## Homo sapiens BDH2 (Dehydrogenase/reductase SDR family member 6) (entries 1 to 259 of 779)

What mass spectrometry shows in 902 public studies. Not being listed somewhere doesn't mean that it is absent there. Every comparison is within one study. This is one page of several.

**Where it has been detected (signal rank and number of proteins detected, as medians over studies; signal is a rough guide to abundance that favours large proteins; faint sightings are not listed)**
- jejunal enterocytes  #230 of 6200 (1 study)
- kidney tubules  #240 of 5000 (1 study)
- articular chondrocytes  #300 of 7200 (1 study)
- jejunal mucosa  #310 of 6400 (1 study)
- Caki-1 cells  #140 of 1200 (1 study)
- kidney cortex  #310 of 4600 (2 studies, 140 to 470)
- anterior lens capsule  #410 of 5500 (1 study)
- differentiated neurons  #350 of 3200 (1 study)
- jejunum  #82 of 160 (1 study)
- HepaRG cells  #310 of 2200 (3 studies, 280 to 890)
- medulla oblongata  #360 of 2900 (1 study)
- tubulointerstitium  #240 of 1300 (1 study)
- brainstem  #430 of 4000 (1 study)
- small intestine epithelium  #200 of 890 (1 study)
- telencephalic organoids  #530 of 5900 (1 study)
- kidney  #360 of 2700 (10 studies, middle half 210 to 510)
- aortic valve  #470 of 3800 (1 study)
- kidney tubulointerstitium  #630 of 6800 (1 study)
- olfactory bulb  #430 of 3000 (2 studies, 220 to 640)
- cartilage chondrocytes  #440 of 3100 (1 study)
- SK-MEL-239 cells  #560 of 4700 (1 study)
- dermal interstitial fluid  #300 of 1300 (1 study)
- kidney organoids  #530 of 3800 (2 studies, 460 to 610)
- adrenal gland  #680 of 6300 (3 studies, 530 to 1900)
- KM12C cells  #710 of 6800 (1 study)
- KM12SM cells  #750 of 6700 (1 study)
- articular cartilage  #570 of 3800 (2 studies, 340 to 810)
- carotid artery  #440 of 2200 (1 study)
- bile  #460 of 2000 (2 studies, 370 to 550)
- lymph node  #460 of 2000 (1 study)
- choroid plexus organoids  #820 of 6300 (1 study)
- iPSC-derived retinal pigment epithelium  #920 of 7600 (1 study)
- brain organoids (Homo sapiens with Oropouche virus)  #770 of 5200 (1 study)
- urine  #480 of 2000 (7 studies, 430 to 1200)
- high-grade glioma  #640 of 3500 (2 studies, 360 to 920)
- olfactory mucosa  #630 of 3300 (1 study)
- duodenum  #420 of 1500 (1 study)
- 2-cell embryo  #870 of 6100 (1 study)
- LGG275 astrocytoma cells  #820 of 5300 (1 study)
- seminal vesicle  #490 of 1800 (1 study)
- thyroid gland  #730 of 4000 (3 studies, 320 to 1400)
- liver  #810 of 4700 (20 studies, middle half 730 to 1100)
- stem cell-derived islets  #820 of 4700 (1 study)
- germinal vesicle oocytes  #930 of 6000 (1 study)
- hepatocytes  #720 of 3500 (7 studies, 500 to 1500)
- tear fluid and conjunctival cells  #400 of 1100 (1 study)
- thoracic aorta  #1000 of 6800 (1 study)
- pancreatic tumor  #1100 of 7600 (3 studies, 750 to 2100)
- colon goblet cells  #1000 of 6800 (1 study)
- Mast97 cells  #1200 of 8700 (1 study)
- cerebral organoids  #950 of 5700 (8 studies, middle half 740 to 1300)
- ovary  #760 of 3600 (2 studies, 510 to 1000)
- hepatocyte-like cells  #720 of 3300 (1 study)
- skeletal muscle myotubes  #740 of 3400 (2 studies, 290 to 1200)
- tumor  #1000 of 6200 (1 study)
- neural progenitor cells  #1100 of 7300 (3 studies, 990 to 1900)
- primary hepatocytes  #900 of 4900 (3 studies, 870 to 940)
- brainstem organoids  #710 of 3000 (1 study)
- iPSC-derived midbrain dopaminergic neurons  #1100 of 6800 (2 studies, 510 to 1600)
- MAST109 cells  #1200 of 8700 (1 study)
- cartilage  #330 of 620 (1 study)
- ileum  #790 of 3500 (1 study)
- tear fluid  #650 of 2400 (7 studies, 250 to 1000)
- anus  #680 of 2600 (1 study)
- honeycomb cyst airway  #810 of 3500 (1 study)
- amygdala  #570 of 1700 (1 study)
- teratoma  #810 of 3400 (1 study)
- thyroid  #620 of 1900 (3 studies, 520 to 750)
- prostate cancer organoids  #1200 of 7100 (1 study)
- KCNR cells  #1300 of 8700 (1 study)
- nasal epithelium ALI culture  #940 of 4300 (1 study)
- substantia nigra  #1000 of 4800 (3 studies, 680 to 1700)
- nasal mucosa  #920 of 4000 (1 study)
- iris  #770 of 2800 (1 study)
- intestine  #720 of 2400 (2 studies, 570 to 880)
- skin tumor  #1200 of 6500 (1 study)
- nasal epithelium ALI culture (Homo sapiens with Severe acute respiratory syndrome coronavirus 2)  #990 of 4300 (1 study)
- meningioma  #700 of 2100 (1 study)
- retinal pigment epithelium  #1300 of 7100 (1 study)
- iPSC-derived podocytes  #890 of 3400 (1 study)
- hepatic progenitor cells  #890 of 3400 (1 study)
- oocytes  #670 of 1900 (1 study)
- dentate gyrus  #1100 of 4900 (1 study)
- ReN-derived astrocytes  #750 of 2300 (1 study)
- glomerulus  #660 of 1800 (4 studies, 440 to 920)
- frontal cortex  #1000 of 4100 (3 studies, 940 to 1800)
- HEK293A cells  #1000 of 4400 (1 study)
- H9 embryonic stem cells  #1100 of 4600 (1 study)
- hepatocyte spheroids  #900 of 3200 (3 studies, 660 to 1300)
- PEER cells  #920 of 3400 (1 study)
- pancreatic duct-like organoids  #1100 of 5200 (2 studies, 820 to 1500)
- cerebellar cortex  #620 of 1500 (1 study)
- cultured adipocytes  #1300 of 6000 (1 study)
- mobilized peripheral blood CD34+ cells  #1500 of 8300 (1 study)
- synovial membrane  #1400 of 7000 (1 study)
- KM12 cells  #1100 of 4300 (1 study)
- brain  #1100 of 4700 (5 studies, 620 to 2200)
- transplanted colon organoids  #1100 of 4700 (1 study)
- SU-DIPGXIII cells  #840 of 2600 (1 study)
- iPSC-derived dopaminergic neurons  #1500 of 8800 (1 study)
- ocular surface  #660 of 1600 (1 study)
- iPSC-derived midbrain progenitor cells  #1400 of 6700 (1 study)
- white matter  #840 of 2600 (5 studies, 710 to 1300)
- CHLA-266 cells  #880 of 2700 (1 study)
- parietal cortex  #1000 of 3700 (1 study)
- prostate  #1100 of 4700 (2 studies, 360 to 1900)
- liver metastasis  #1400 of 7000 (1 study)
- stem cell-derived cardiomyocyte aggregates  #1100 of 4000 (1 study)
- ventricular zone  #860 of 2600 (1 study)
- upper respiratory tract swabs (Homo sapiens with Severe acute respiratory syndrome coronavirus 2)  #590 of 1200 (1 study)
- differentiated neural progenitor cells  #1300 of 5900 (1 study)
- HGEK-16 gingival keratinocytes (Homo sapiens with Aggregatibacter actinomycetemcomitans)  #980 of 3300 (1 study)
- neural stem cell spheroids  #880 of 2600 (1 study)
- glomeruli  #680 of 1600 (3 studies, 540 to 1000)
- kidney tubular epithelial cells  #1600 of 9200 (1 study)
- liver spheroids  #1300 of 5900 (1 study)
- fibroblastic foci  #780 of 2000 (2 studies, 730 to 820)
- visceral adipose tissue  #770 of 1900 (2 studies, 480 to 1100)
- double-positive cells  #1300 of 5800 (1 study)
- epithelium overlying fibroblastic foci  #890 of 2500 (1 study)
- synovial fibroblasts  #1400 of 6000 (1 study)
- mitral valve  #970 of 3000 (1 study)
- MOLT-4 cells  #1300 of 5600 (2 studies, 1100 to 1500)
- pancreatic stellate cells  #580 of 1000 (1 study)
- T-ALL cells  #1600 of 7500 (1 study)
- epidermis  #920 of 2600 (1 study)
- HGEK-16 gingival keratinocytes (Homo sapiens with Aggregatibacter aphrophilus)  #1000 of 3300 (1 study)
- meninges  #950 of 2800 (2 studies, 910 to 990)
- dermal fibroblasts  #1400 of 5700 (8 studies, middle half 1300 to 2200)
- mature scar  #680 of 1400 (1 study)
- subcutaneous adipose tissue  #1100 of 3900 (3 studies, 780 to 2200)
- NB1 cells  #1700 of 8300 (2 studies, 1200 to 2200)
- lung  #1100 of 3400 (9 studies, middle half 880 to 1200)
- terminal ileum  #720 of 1500 (1 study)
- glioblastoma tumor  #1000 of 3100 (1 study)
- brown adipocytes  #1000 of 3100 (1 study)
- hippocampus  #1200 of 4200 (3 studies, 830 to 1800)
- jejunal enteroids  #1500 of 6700 (1 study)
- SH-SY5Y cells  #1600 of 7100 (15 studies, middle half 1500 to 2100)
- QBI-293 cells  #1600 of 7000 (1 study)
- middle temporal gyrus  #1100 of 3200 (1 study)
- lentoid bodies  #1800 of 8700 (1 study)
- 92-1 cells  #1000 of 2900 (1 study)
- melanoma  #1600 of 7300 (3 studies, 1100 to 2300)
- dermis  #800 of 1800 (2 studies, 510 to 1100)
- sweat  #580 of 920 (2 studies, 570 to 600)
- right atrium  #1400 of 5200 (2 studies, 1200 to 1600)
- HGEK-16 gingival keratinocytes (Homo sapiens with Aggregatibacter aphrophilus with Aggregatibacter actinomycetemcomitans)  #1100 of 3300 (1 study)
- sensorimotor cortex  #1100 of 3200 (1 study)
- left atrium  #1400 of 5300 (1 study)
- coronary artery smooth muscle cells  #1200 of 3700 (2 studies, 970 to 1400)
- occipital cortex  #1200 of 3800 (1 study)
- breast lobules  #600 of 900 (1 study)
- SK-N-SH cells (Homo sapiens with Severe acute respiratory syndrome coronavirus 2)  #1400 of 4600 (1 study)
- induced pluripotent stem cells  #1700 of 7300 (18 studies, middle half 1400 to 2300)
- retina  #1300 of 4100 (2 studies, 720 to 1900)
- mammary xenograft tumor (Homo sapiens with Mus musculus)  #1800 of 8100 (1 study)
- neural stem cells  #1800 of 8400 (2 studies, 1000 to 2600)
- MO3.13 cells  #1000 of 2600 (2 studies, 790 to 1300)
- ovarian clear cell carcinoma cells  #1600 of 6100 (1 study)
- cardiac organoids  #1500 of 5200 (2 studies, 1400 to 1600)
- hESC-derived organoids  #1700 of 7200 (1 study)
- IGROV1 cells  #1500 of 5200 (1 study)
- air-liquid interface bronchial epithelial cultures (Homo sapiens with Rhinovirus C)  #890 of 1900 (1 study)
- ovarian tumor  #1700 of 7300 (3 studies, 1700 to 2200)
- lung alveoli  #840 of 1700 (1 study)
- testis  #1300 of 3900 (2 studies, 660 to 1900)
- Jurkat cells  #1600 of 6200 (17 studies, middle half 1100 to 2300)
- gingival fibroblasts (Homo sapiens with Human alphaherpesvirus 1)  #1500 of 5200 (1 study)
- placenta  #1000 of 2500 (1 study)
- adipocytes  #1300 of 3700 (2 studies, 1100 to 1400)
- outer annulus fibrosus  #820 of 1500 (1 study)
- iPSC-derived cardiac cells  #1800 of 6800 (1 study)
- stratum corneum  #1300 of 3500 (1 study)
- BT-474 cells  #1600 of 5800 (4 studies, 1200 to 2000)
- medulloblastoma  #1900 of 7700 (2 studies, 1700 to 2100)
- SK-N-BE(2) cells  #1800 of 6800 (2 studies, 1100 to 2400)
- infrarenal aorta  #1000 of 2300 (1 study)
- neurons  #1600 of 5800 (1 study)
- C3A cells  #1300 of 3400 (1 study)
- ileal surface epithelium  #710 of 1100 (1 study)
- sonicate fluid  #700 of 1000 (1 study)
- exocrine pancreas  #1700 of 5800 (2 studies)
- pericytes  #1800 of 6500 (1 study)
- pancreatic ductal adenocarcinoma xenograft (Homo sapiens with Mus musculus)  #1200 of 2800 (1 study)
- uterine fluid  #1100 of 2400 (1 study)
- lung airway cells  #860 of 1500 (1 study)
- femoral artery  #1400 of 3600 (1 study)
- urinary bladder  #1500 of 4600 (1 study)
- HGEK-16 gingival keratinocytes  #1300 of 3100 (1 study)
- ChiPS4 cells  #1400 of 3900 (1 study)
- pancreas  #1400 of 3600 (6 studies, 430 to 2200)
- thymus  #1300 of 3100 (1 study)
- ovarian carcinoma  #1500 of 4400 (1 study)
- left atrial appendage  #1100 of 2200 (1 study)
- SUP-T1 cells  #1200 of 2700 (2 studies, 1100 to 1300)
- medulloblastoma tumor  #2100 of 8300 (1 study)
- cortical organoids  #1600 of 4900 (4 studies, 1100 to 2200)
- amnion  #1100 of 2100 (1 study)
- colon  #1500 of 4300 (8 studies, middle half 1300 to 1900)
- iPSC-derived astrocytes (Homo sapiens with JC polyomavirus)  #2000 of 7600 (1 study)
- iPSC-derived astrocytes  #1900 of 6800 (4 studies, 1300 to 3500)
- KURAMOCHI cells  #1700 of 5100 (1 study)
- left ventricle myocardium  #1200 of 2700 (2 studies, 920 to 1600)
- induced neurons  #1900 of 6400 (5 studies, 1600 to 2500)
- bronchoalveolar lavage fluid  #1000 of 1900 (2 studies, 840 to 1200)
- pancreatic neuroendocrine neoplasm  #2000 of 7000 (1 study)
- temporal lobe  #1500 of 3800 (1 study)
- adrenal medulla  #1200 of 2400 (1 study)
- myoblasts (Homo sapiens with Zika virus)  #1400 of 3300 (1 study)
- ARPE-19 cells  #2000 of 6600 (2 studies, 1100 to 2800)
- temporal artery  #1600 of 4200 (1 study)
- prefrontal cortex  #980 of 1600 (3 studies, 500 to 1800)
- iPSC-derived cardiomyocyte differentiation culture  #1600 of 4400 (1 study)
- endothelial colony forming cells  #2200 of 8300 (1 study)
- esophagus  #1800 of 5800 (3 studies, 1500 to 2000)
- MD55A3 cells  #2100 of 7700 (1 study)
- cardiac endothelial cells  #2200 of 8400 (1 study)
- intestinal organoid monolayers (Homo sapiens with microbial community)  #2000 of 6300 (1 study)
- glioblastoma cells  #2000 of 6400 (5 studies, 710 to 3100)
- lung tumor  #1900 of 5700 (4 studies, 220 to 2900)
- HUVEC  #2000 of 6500 (5 studies, 1700 to 2700)
- dorsolateral prefrontal cortex  #1300 of 2800 (1 study)
- NCI-H292 cells  #1100 of 2000 (1 study)
- entorhinal cortex  #1700 of 4800 (1 study)
- CD34+ hematopoietic stem/progenitor cells  #2100 of 7000 (1 study)
- breast  #1300 of 2600 (5 studies, 740 to 1700)
- iPSC-derived neuronal cells  #2200 of 7600 (1 study)
- neuroepithelial stem cells  #1400 of 3200 (1 study)
- colorectal adenoma  #1800 of 5200 (2 studies, 1700 to 2000)
- rectal cancer  #1600 of 4000 (1 study)
- HAP1 cells  #2200 of 7100 (11 studies, middle half 1700 to 2600)
- CD8+ T cell clones  #1400 of 2800 (1 study)
- LUHMES cells  #1800 of 4700 (2 studies, 1400 to 2100)
- cerebral cortex  #1900 of 5500 (5 studies, 1400 to 2200)
- midbrain organoids  #1700 of 4400 (2 studies, 1500 to 1900)
- LPS141 cells  #2100 of 6600 (1 study)
- MOLT-16 cells  #1500 of 3400 (1 study)
- UPMD2 cells  #1500 of 3200 (1 study)
- CA1 region of hippocampus  #1900 of 5300 (1 study)
- osteoblasts  #2200 of 7100 (1 study)
- skin organoid epidermis  #2200 of 7100 (1 study)
- colorectal tumor  #2200 of 7000 (2 studies, 2100 to 2300)
- DAOY cells  #2200 of 7000 (1 study)
- neuroblastoma cells  #1600 of 3800 (1 study)
- exocrine pancreas parenchyma  #1300 of 2500 (1 study)
- myotubes  #1600 of 3500 (2 studies, 1200 to 2000)
- heart  #1600 of 3500 (4 studies, 910 to 2300)
- cardiac fibroblasts  #1700 of 3900 (1 study)
- podocytes  #1300 of 2400 (1 study)
- RD cells  #2400 of 7700 (2 studies, 1600 to 3100)
- SK-MEL-2 cells  #2200 of 6600 (1 study)
- myoblasts  #1400 of 2700 (2 studies)
- ALL-SIL cells  #1600 of 3300 (1 study)
- skin  #1600 of 3400 (9 studies, middle half 970 to 1700)
- Ishikawa cells  #2000 of 5400 (2 studies, 940 to 3000)
- skin-derived mast cells  #1700 of 4100 (1 study)
- THP-1 cells  #2200 of 6200 (5 studies, 500 to 4200)
- Tig120 fibroblasts  #1600 of 3500 (1 study)